Rattus norvegicus Irak1 (Interleukin-1 receptor-associated kinase 1) [B2RYH5]

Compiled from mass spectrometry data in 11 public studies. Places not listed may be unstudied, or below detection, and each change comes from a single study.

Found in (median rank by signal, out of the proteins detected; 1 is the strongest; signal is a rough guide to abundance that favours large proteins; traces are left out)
• prostate — #2200 of 3900 (1 study)
• RCS cells — #2200 of 3400 (1 study)
• liver — #2600 of 4100 (1 study)
• INS-1E cells — #4300 of 10000 (1 study)
• hippocampus — #3700 of 6800 (2 studies, 2700 to 4700)
• frontal cortex — #4100 of 6700 (1 study)
• kidney tubules — #4000 of 5900 (1 study)
• heart — #4300 of 6500 (2 studies, 4200 to 4300)

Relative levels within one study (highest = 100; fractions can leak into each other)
• fractions of INS-1E cells: cytoplasm 100, whole 49, nucleus 10, membranes 8

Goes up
• Tbx18 transduction vs GFP transduction [neonatal rat ventricular myocytes in culture]: 1.4-fold (n=5)
• Torin1 vs untreated, Tex264 knockout [rat RCS chondrosarcoma cells]: 2.1-fold (n=4)

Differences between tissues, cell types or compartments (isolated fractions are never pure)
• cytoplasm vs total lysate [Rattus norvegicus INS-1E cells]: 1.6-fold higher (n=3)
• membrane fraction vs total lysate [Rattus norvegicus INS-1E cells]: 7-fold lower (n=3)
• nucleus vs total lysate [Rattus norvegicus INS-1E cells]: 5.2-fold lower (n=3)